== Homo sapiens EMC4 ER membrane protein complex subunit 4 (entries 1 to 252 of 505) ==

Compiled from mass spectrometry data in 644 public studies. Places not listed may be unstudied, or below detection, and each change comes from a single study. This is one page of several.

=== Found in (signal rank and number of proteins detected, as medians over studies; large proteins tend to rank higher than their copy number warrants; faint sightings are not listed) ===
- MelJuSo cells — rank 360 of 6700 (1 study)
- KM12 cells — rank 1100 of 6700 (1 study)
- bile duct — rank 1100 of 4600 (1 study)
- hESC-derived organoids — rank 1400 of 7200 (1 study)
- Flp-In T-REx 293 cells — rank 1600 of 8300 (1 study)
- CD4+ CAR-T cells — rank 1200 of 5100 (1 study)
- cholangiocytes — rank 1500 of 7500 (1 study)
- temporal artery — rank 1200 of 4200 (1 study)
- OV231 cells — rank 1600 of 7200 (1 study)
- SK-N-BE(2) cells — rank 1700 of 7600 (1 study)
- CD4+ T cells — rank 1800 of 7700 (2 studies, 1300 to 2300)
- CD8+ CAR-T cells — rank 1600 of 6400 (1 study)
- SNU-387 cells — rank 1700 of 6300 (2 studies, 1200 to 2200)
- JHOC-5 cells — rank 1900 of 6900 (2 studies, 1800 to 1900)
- kidney — rank 1800 of 6400 (1 study)
- H460 cells — rank 1900 of 6500 (1 study)
- exocrine pancreas — rank 1800 of 5800 (2 studies, 1700 to 1900)
- NCI-H660 cells — rank 2300 of 9500 (1 study)
- blood outgrowth endothelial cells — rank 2200 of 8300 (1 study)
- differentiated neural progenitor cells — rank 1900 of 5900 (1 study)
- Hs 578T cells — rank 1900 of 5800 (1 study)
- PSN1 cells — rank 2300 of 8900 (1 study)
- H1299 cells — rank 2100 of 7300 (3 studies, 1800 to 4100)
- OVCAR-3 cells — rank 2400 of 8700 (2 studies, 1700 to 3000)
- liver endothelial cells — rank 2400 of 8400 (1 study)
- iPSC-derived cardiomyocytes — rank 2100 of 6500 (3 studies, 1800 to 2900)
- lung endothelial cells — rank 2400 of 8500 (1 study)
- SK-MEL-2 cells — rank 2100 of 6600 (1 study)
- brain endothelial cells — rank 2400 of 8500 (1 study)
- MCF-7 cells — rank 2100 of 6400 (20 studies, middle half 1700 to 3300)
- HSC-6 cells — rank 1500 of 3200 (1 study)
- occipital artery — rank 1700 of 4200 (1 study)
- H441 cells — rank 2400 of 7700 (2 studies, 2100 to 2600)
- NUGC-4 cells — rank 1300 of 2300 (1 study)
- CaOV3 cells — rank 1900 of 5000 (1 study)
- MDA-MB-435 cells — rank 1200 of 2000 (1 study)
- PEO1 cells — rank 2100 of 6300 (1 study)
- IMR-90 cells — rank 2300 of 7500 (1 study)
- pluripotent stem cells — rank 2000 of 5600 (1 study)
- fibroblasts — rank 1900 of 4700 (5 studies, 1700 to 3400)
- macrophages — rank 1700 of 3900 (1 study)
- N/TERT-1 keratinocytes — rank 2300 of 6900 (1 study)
- aortic endothelial cells — rank 2500 of 8600 (1 study)
- cardiac organoids — rank 1600 of 3400 (1 study)
- proximal tubular epithelial cells — rank 2200 of 6400 (1 study)
- kidney endothelial cells — rank 2500 of 8500 (1 study)
- BE(2)-C cells — rank 2400 of 7400 (1 study)
- HK-2 cells — rank 1900 of 4600 (2 studies, 1800 to 2000)
- SUM159PT cells — rank 2200 of 6400 (3 studies, 2100 to 4600)
- HMy2.C1R cells — rank 2400 of 7700 (1 study)
- AC16 cells — rank 2300 of 6500 (2 studies, 1900 to 2600)
- pancreatic islets — rank 2400 of 6900 (1 study)
- PC-3 cells — rank 2300 of 6600 (8 studies, middle half 2100 to 2800)
- lung adenocarcinoma cells — rank 2400 of 7100 (2 studies, 2300 to 2500)
- HMC3 cells — rank 2600 of 8100 (2 studies, 1800 to 3300)
- NIH:OVCAR-3 cells — rank 2000 of 4900 (1 study)
- hepatic stellate cells — rank 2300 of 6400 (1 study)
- U-87 MG cells — rank 2600 of 7900 (2 studies, 1500 to 3600)
- thoracic aorta — rank 2400 of 6800 (1 study)
- endothelial colony forming cells — rank 2600 of 8300 (1 study)
- T-REx-293 cells — rank 2500 of 7100 (2 studies, 1900 to 3000)
- Calu-3 cells — rank 2500 of 7400 (2 studies, 2400 to 2700)
- myotubes — rank 1800 of 3700 (2 studies, 1300 to 2300)
- 1411H cells — rank 1400 of 2100 (1 study)
- A375R cells — rank 2200 of 5600 (1 study)
- LPS141 cells — rank 2400 of 6600 (1 study)
- NCI-H1975 cells — rank 2700 of 7900 (1 study)
- OVSAHO cells — rank 2100 of 5000 (1 study)
- A549 cells (Homo sapiens with Influenza A virus) — rank 2800 of 8600 (3 studies, 1600 to 5700)
- cardiac endothelial cells — rank 2800 of 8400 (1 study)
- jejunal enteroids — rank 2500 of 6700 (1 study)
- breast cell lines — rank 1500 of 2300 (1 study)
- NCI-H2030 cells — rank 2300 of 5600 (2 studies, 1400 to 3200)
- T24 cells — rank 2700 of 7700 (2 studies, 2500 to 2900)
- AsPC-1 cells — rank 2500 of 6700 (1 study)
- A2780 cells — rank 2500 of 6300 (2 studies, 2200 to 2700)
- SK-MEL-147 cells — rank 2800 of 8000 (1 study)
- pheochromocytoma cells — rank 1900 of 3600 (1 study)
- SCC-25 cells — rank 1800 of 3300 (1 study)
- LGG275 astrocytoma cells — rank 2300 of 5300 (1 study)
- glioblastoma primary cells — rank 1700 of 3200 (1 study)
- glioblastoma stem cells — rank 1500 of 2500 (1 study)
- Huh7 cells — rank 2700 of 7400 (9 studies, middle half 1600 to 4200)
- AMO-1 cells — rank 2000 of 3900 (2 studies, 1600 to 2400)
- placenta barrier model — rank 2600 of 7000 (1 study)
- dermal fibroblasts — rank 2400 of 5700 (6 studies, 1500 to 3200)
- MFM223 and MDA-MB-231 cells — rank 2600 of 6900 (1 study)
- T47D cells — rank 2200 of 4700 (4 studies, 1500 to 4400)
- left ventricle — rank 2500 of 6200 (3 studies, 2300 to 2800)
- trophectoderm-like cells — rank 2900 of 8600 (1 study)
- jejunal enterocytes — rank 2500 of 6200 (1 study)
- keratinocytes — rank 2100 of 4400 (2 studies, 1900 to 2300)
- neural stem cells — rank 2900 of 8400 (2 studies, 2600 to 3200)
- HT-1080 cells — rank 2900 of 8200 (3 studies, 2700 to 4700)
- A549 cells — rank 2700 of 7100 (20 studies, middle half 2300 to 3700)
- umbilical vein endothelial cells — rank 2500 of 5900 (3 studies, 2400 to 3400)
- induced hepatocytes — rank 2500 of 5900 (1 study)
- HEK293 cells — rank 2700 of 7100 (31 studies, middle half 2100 to 3300)
- medulloblastoma tumor — rank 2900 of 8300 (1 study)
- iPSC-derived endothelial cells — rank 2600 of 6700 (1 study)
- BLM cells — rank 2800 of 7700 (1 study)
- glioma stem cells — rank 2700 of 7000 (3 studies, 2300 to 5400)
- neural progenitor cells — rank 2800 of 7300 (3 studies, 2300 to 4100)
- leukemic stem/progenitor cells — rank 2900 of 7800 (1 study)
- mesenchymal stem cells — rank 2200 of 4500 (2 studies, 1000 to 3400)
- RERF-LC-KJ cells — rank 1900 of 3300 (1 study)
- LNCaP cells — rank 2600 of 6300 (5 studies, 1800 to 3100)
- A431 cells — rank 2900 of 7900 (3 studies, 2500 to 2900)
- induced pluripotent stem cells — rank 2900 of 7800 (11 studies, middle half 2600 to 3200)
- LX-2 cells — rank 2800 of 7300 (2 studies, 2000 to 3600)
- skeletal muscle — rank 2200 of 4400 (2 studies, 2100 to 2300)
- ES-2 cells — rank 2300 of 4800 (1 study)
- skin fibroblasts — rank 2200 of 4500 (3 studies, 1800 to 2700)
- dermal microvascular endothelial cells — rank 2700 of 6700 (2 studies, 2400 to 3100)
- rectal cancer — rank 2100 of 4000 (1 study)
- AML cells — rank 2600 of 5800 (4 studies, 1600 to 4000)
- HepG2 cells — rank 2900 of 7000 (16 studies, middle half 2700 to 3300)
- brain microvascular endothelial cells — rank 2500 of 5300 (3 studies, 2000 to 3000)
- MV4-11 cells — rank 2900 of 7000 (4 studies, 2100 to 3100)
- iPSC-derived neurons — rank 2900 of 6900 (5 studies, 1300 to 3700)
- mobilized peripheral blood CD34+ cells — rank 3200 of 8300 (1 study)
- MCF10A cells — rank 3000 of 7300 (4 studies, 1500 to 3700)
- 2-cell embryo — rank 2700 of 6100 (1 study)
- HFF-1 cells — rank 2800 of 6500 (2 studies, 2300 to 3200)
- SaOS-2 cells — rank 2900 of 7000 (1 study)
- SW1463 cells — rank 3200 of 8600 (1 study)
- MEG-01 cells — rank 3000 of 7300 (2 studies, 2700 to 3200)
- monocyte-derived macrophages — rank 2600 of 5800 (5 studies, 1600 to 3200)
- KURAMOCHI cells — rank 2500 of 5100 (1 study)
- pancreatic cancer cells — rank 2800 of 6300 (3 studies, 2400 to 4000)
- BT-20 cells — rank 2700 of 6000 (2 studies, 1800 to 3600)
- T cells — rank 2300 of 4400 (3 studies, 1800 to 2500)
- iPSC-derived macrophages — rank 2600 of 5300 (3 studies, 1500 to 3800)
- MRC-5 cells (Homo sapiens with Simian adenovirus Y25 with Severe acute respiratory syndrome coronavirus 2) — rank 2700 of 5900 (1 study)
- OE19 cells — rank 2000 of 3200 (1 study)
- IGROV1 cells — rank 2500 of 5200 (1 study)
- intestinal organoid monolayers (Homo sapiens with microbial community) — rank 2800 of 6300 (1 study)
- bone marrow mesenchymal stromal cells — rank 2500 of 4800 (2 studies, 1900 to 3100)
- MRC-5 cells — rank 2700 of 5900 (1 study)
- Calu-3 cells (Homo sapiens with Severe acute respiratory syndrome coronavirus 2) — rank 3100 of 7400 (3 studies, 2400 to 3800)
- RPMI-8226 cells — rank 2800 of 6200 (2 studies, 2500 to 3100)
- HEK293 Flp-In cells — rank 3300 of 8400 (1 study)
- HLE-B3 cells — rank 2400 of 4600 (1 study)
- HEK293T cells — rank 2900 of 6400 (24 studies, middle half 2400 to 3100)
- skin-derived mast cells — rank 2300 of 4100 (1 study)
- diffuse intrinsic pontine glioma cells — rank 2100 of 3300 (1 study)
- SK-N-BE(2)-C cells — rank 2500 of 4700 (1 study)
- colon organoids — rank 3100 of 7500 (1 study)
- osteoblasts — rank 3000 of 7100 (1 study)
- DLD-1 cells — rank 2900 of 6600 (5 studies, 2000 to 3900)
- articular chondrocytes — rank 3100 of 7200 (1 study)
- double-positive cells — rank 2700 of 5800 (1 study)
- K562 cells — rank 3000 of 7000 (13 studies, middle half 2400 to 3600)
- cardiac microtissue — rank 2100 of 3300 (1 study)
- medulloblastoma — rank 3200 of 7700 (2 studies, 2900 to 3500)
- LS174T cells — rank 2800 of 6000 (1 study)
- KMS-34 cells — rank 2500 of 4700 (1 study)
- cerebral organoids — rank 3000 of 6800 (3 studies, 2300 to 3100)
- OV81.2 cells — rank 3100 of 7200 (1 study)
- neurons — rank 2800 of 5800 (1 study)
- WM239A cells — rank 3100 of 7200 (1 study)
- cancer-associated fibroblasts — rank 3000 of 6700 (2 studies, 2900 to 3100)
- colorectal adenoma — rank 2700 of 5200 (2 studies, 2400 to 3000)
- brain — rank 2700 of 5500 (2 studies, 2300 to 3200)
- coronary artery smooth muscle cells — rank 2200 of 3400 (1 study)
- AGS cells — rank 2700 of 5300 (3 studies, 2400 to 3300)
- iPSC-derived astrocytes — rank 3100 of 6800 (4 studies, 2400 to 3500)
- liver metastasis — rank 3100 of 7000 (1 study)
- right atrial appendage — rank 2400 of 3900 (1 study)
- germinal vesicle oocytes — rank 2900 of 6000 (1 study)
- CuFi-5 cells — rank 2300 of 3700 (1 study)
- ChiPS4 cells — rank 2400 of 3900 (1 study)
- Caki-1 cells — rank 2200 of 3400 (1 study)
- A375 cells — rank 3000 of 6400 (8 studies, middle half 2700 to 3600)
- granulosa cells — rank 2900 of 5700 (1 study)
- HFFF2 cells (Homo sapiens with Human betaherpesvirus 5) — rank 3100 of 6800 (1 study)
- MDA-MB-231 cells — rank 2900 of 5600 (16 studies, middle half 2000 to 3400)
- SH-SY5Y cells — rank 3300 of 7500 (9 studies, middle half 3000 to 3900)
- H4 neuroglioma cells — rank 2200 of 3500 (1 study)
- SK-OV-3 cells — rank 2700 of 4900 (2 studies, 2200 to 3100)
- interventricular septum — rank 2800 of 5400 (1 study)
- DKFZ-BT66 cells — rank 2900 of 5700 (1 study)
- OMM2.3 cells — rank 2200 of 3300 (1 study)
- NCI-H292 cells — rank 3000 of 6000 (1 study)
- lung — rank 3800 of 9800 (2 studies, 3500 to 4100)
- fibroblasts (Homo sapiens with human cytomegalovirus) — rank 3100 of 6600 (1 study)
- iPSC-derived cardiomyocyte differentiation culture — rank 2500 of 4400 (1 study)
- mature monocyte-derived dendritic cells (Homo sapiens with human herpesvirus 1) — rank 2400 of 3800 (1 study)
- NALM-6 cells — rank 3500 of 8100 (1 study)
- hepatocytes — rank 2800 of 5100 (1 study)
- bone marrow mesenchymal stem cells — rank 3300 of 7100 (1 study)
- Panc-1 cells — rank 3200 of 6600 (5 studies, 2700 to 3300)
- EGI-1 cells — rank 3000 of 5800 (1 study)
- HUVEC — rank 3200 of 6500 (5 studies, 2800 to 4200)
- monocyte-derived mature dendritic cells — rank 2400 of 3900 (1 study)
- OPM-2 cells — rank 3500 of 8100 (1 study)
- mature monocyte-derived dendritic cells (Homo sapiens with human herpesvirus 2) — rank 2400 of 3800 (1 study)
- OECM-1 cells — rank 3200 of 6700 (1 study)
- liver sinusoidal endothelial cells — rank 3300 of 6800 (1 study)
- temporal cortex — rank 2900 of 5300 (1 study)
- transplanted colon organoids — rank 3200 of 6700 (1 study)
- OVCAR-8 cells — rank 3100 of 6000 (1 study)
- Caco-2 cells — rank 3400 of 7400 (1 study)
- microglia — rank 3400 of 7200 (1 study)
- monocyte-derived mature dendritic cells (Homo sapiens with Human alphaherpesvirus 1) — rank 2500 of 3900 (1 study)
- colon — rank 3000 of 5600 (2 studies, 2000 to 4000)
- Ewing sarcoma xenograft tumors (Homo sapiens with Mus musculus) — rank 3000 of 5600 (1 study)
- dentate gyrus — rank 2800 of 4900 (1 study)
- enteroids — rank 3200 of 6300 (1 study)
- primary hepatocytes — rank 2900 of 5400 (2 studies, 2900 to 3000)
- colon goblet cells — rank 3300 of 6800 (1 study)
- liver — rank 3100 of 6000 (6 studies, 1400 to 4000)
- pancreas — rank 3200 of 6200 (3 studies, 920 to 3900)
- A549 cells (Homo sapiens with Simian adenovirus Y25 with Severe acute respiratory syndrome coronavirus 2) — rank 3200 of 6400 (1 study)
- cancer cell lines — rank 3300 of 6600 (1 study)
- A673 cells — rank 3100 of 5900 (2 studies, 2400 to 3800)
- HCT-15 cells — rank 3100 of 5900 (2 studies, 2100 to 4000)
- cardiac fibroblasts — rank 2500 of 3900 (1 study)
- iPSC-derived microglia — rank 3300 of 6700 (2 studies, 3200 to 3400)
- HAP1 cells — rank 3400 of 7100 (9 studies, middle half 2500 to 3800)
- HEL cells — rank 3000 of 5500 (1 study)
- U251 cells — rank 3300 of 6600 (2 studies, 2900 to 3700)
- THP-1 macrophages — rank 3000 of 5500 (4 studies, 2400 to 3100)
- MIA PaCa-2 cells — rank 3200 of 6100 (7 studies, 2400 to 4100)
- Jurkat cells — rank 3400 of 6800 (11 studies, middle half 2600 to 4100)
- soleus muscle — rank 2400 of 3600 (1 study)
- monocyte-derived mature dendritic cells (Homo sapiens with Human alphaherpesvirus 2) — rank 2500 of 3900 (1 study)
- LS1034 cells — rank 3600 of 7900 (1 study)
- fibroblasts (Homo sapiens with Murine respirovirus) — rank 3500 of 7300 (1 study)
- induced neurons — rank 3600 of 7600 (3 studies, 2500 to 5800)
- HEK293A cells — rank 2700 of 4400 (1 study)
- A549-ACE2 cells — rank 3100 of 5700 (2 studies, 2900 to 3400)
- prostate cancer cells — rank 3800 of 8400 (2 studies, 2800 to 4800)
- prostate cancer organoids — rank 3500 of 7100 (1 study)
- pancreatic cancer cell lines — rank 2500 of 3500 (1 study)
- iPSC-derived neuronal cells — rank 3600 of 7600 (1 study)
- honeycomb cyst airway — rank 2500 of 3500 (1 study)
- HPAF-II cells — rank 2900 of 4900 (1 study)
- coronary artery endothelial cells — rank 2900 of 4800 (1 study)
- myocardium — rank 3200 of 6000 (1 study)
- craniopharyngioma — rank 3000 of 5300 (1 study)
- MD55A3 cells — rank 3700 of 7700 (1 study)
- glioblastoma cells — rank 3600 of 7200 (3 studies, 1800 to 4900)
- EA.hy926 cells — rank 3700 of 7900 (2 studies, 3100 to 4400)
- HCCLM3 cells — rank 3200 of 5800 (1 study)
- LP-1 cells — rank 3800 of 8100 (1 study)
- DU145 cells — rank 3300 of 6200 (2 studies, 3100 to 3600)
- SW480 cells — rank 3800 of 7900 (5 studies, 2400 to 4300)
- Huh7 cells (Homo sapiens with MERS coronavirus) — rank 3500 of 6900 (1 study)
- 1321N1 cells — rank 4400 of 11000 (1 study)
- MCF7 and T47D cells — rank 3700 of 7400 (1 study)
- iPSC-derived cardiac cells — rank 3500 of 6800 (1 study)